Sus scrofa STX12 (Syntaxin 12)

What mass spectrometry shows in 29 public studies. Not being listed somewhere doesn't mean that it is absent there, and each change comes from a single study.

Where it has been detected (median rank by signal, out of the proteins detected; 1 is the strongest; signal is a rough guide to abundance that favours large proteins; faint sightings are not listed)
duodenum [#690 of 3500 (1 study)]
skeletal muscle [#340 of 780 (1 study)]
caudate nucleus [#980 of 5100 (1 study)]
jejunum [#860 of 3500 (1 study)]
stomach fundus [#730 of 2400 (1 study)]
sperm [#670 of 1700 (1 study)]
pancreatic ductal organoids [#1500 of 8300 (1 study)]
distal colon [#1000 of 3200 (1 study)]
sperm [#800 of 1800 (1 study)]
liver [#1500 of 5600 (1 study)]
ileum [#1200 of 3300 (1 study)]
pituitary gland [#1700 of 6400 (1 study)]
glomerulus [#760 of 1400 (1 study)]
cerebral cortex [#1400 of 4600 (1 study)]
lung [#1500 of 4600 (1 study)]
proximal colon [#1300 of 3500 (1 study)]
IPEC-J2 cells [#1000 of 2000 (1 study)]
cecum [#1500 of 3500 (1 study)]
left atrium [#1900 of 5200 (1 study)]
left ventricle [#1900 of 5000 (1 study)]
right atrium [#2000 of 5200 (1 study)]
IPEC-J2 cells (Sus scrofa with Salmonella enterica) [#1300 of 2100 (1 study)]
right ventricle [#2100 of 5000 (1 study)]
heart left ventricle [#1800 of 3500 (1 study)]
longissimus dorsi muscle [#2200 of 5100 (1 study)]
lung [#2500 of 6100 (1 study)]
airway leukocytes [#1600 of 2400 (1 study)]
lung lower lobe [#1800 of 3200 (1 study)]
heart [#1600 of 2400 (1 study)]
kidney [#2000 of 3300 (1 study)]
lung upper lobe [#1800 of 2900 (1 study)]
pancreas [#2800 of 6500 (2 studies, 2100 to 3400)]
peripheral blood mononuclear cells [#1900 of 2800 (1 study)]
anterior pituitary cells [#2900 of 6400 (1 study)]
granulosa cells [#2500 of 4300 (1 study)]
endometrium [#3100 of 5100 (1 study)]

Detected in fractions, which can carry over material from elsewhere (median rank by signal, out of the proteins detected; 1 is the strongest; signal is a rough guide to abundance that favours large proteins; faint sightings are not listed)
gastric parietal cells, tubulovesicles [#20 of 2400 (1 study)]
gastric parietal cells, stimulation-associated vesicles [#55 of 2400 (1 study)]
seminal plasma, extracellular vesicles [#240 of 1300 (2 studies, 180 to 300)]

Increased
240 days vs 60 days of age [backfat of Ningxiang barrow pigs]: 1.3-fold (n=3)